== Plasma acylcarnitines in mice carrying WM3311 human melanoma xenografts: long-chain triglyceride ketogenic diet versus control diet ==

Immunocompromised mice carrying xenografts of the human WM3311 melanoma line, which is wild-type for BRAF and NRAS, were fed either a control diet or a ketogenic diet once tumors were established. The ketogenic diet was based on long-chain triglycerides, with fat in an 8:1 ratio to carbohydrate plus protein, which forces the body to burn fat and make ketone bodies. Plasma from cardiac blood was analysed with a targeted acylcarnitine panel. Acylcarnitines are the form in which fatty acids and other acyl groups are carried into mitochondria, so their plasma levels reflect fat and amino-acid oxidation.

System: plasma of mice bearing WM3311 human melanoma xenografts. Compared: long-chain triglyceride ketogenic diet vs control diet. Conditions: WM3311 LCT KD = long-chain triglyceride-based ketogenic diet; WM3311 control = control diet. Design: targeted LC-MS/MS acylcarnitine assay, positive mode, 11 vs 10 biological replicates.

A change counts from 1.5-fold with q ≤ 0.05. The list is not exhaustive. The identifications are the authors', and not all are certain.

Of 30 compounds tested, 11 were higher and 2 lower in “WM3311 LCT KD” than in “WM3311 control”.

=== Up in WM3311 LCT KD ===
- CAR DC5:0;3Me; 4.2x
- CAR 18:0; 3x
- CAR 4:0;OH; 2.5x
- CAR 18:2; 2.3x
- CAR DC5:0; 2.1x
- CAR 16:1;OH; 2.1x
- CAR 16:0;OH; 1.9x
- CAR 18:1; 1.9x
- CAR 18:0;OH; 1.7x
- CAR 20:4; 1.7x
- CAR 16:0; 1.6x

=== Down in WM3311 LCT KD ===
- CAR 4:0; 2x
- Carnitine; 1.7x

Long-chain acylcarnitines such as CAR 18:0, CAR 18:1, CAR 18:2 and CAR 16:0 are higher on the ketogenic diet, as expected when fatty-acid oxidation increases. 3-Hydroxybutyrylcarnitine (CAR 4:0;OH), which carries the ketone body 3-hydroxybutyrate, is also raised. Free carnitine and butyrylcarnitine are lower.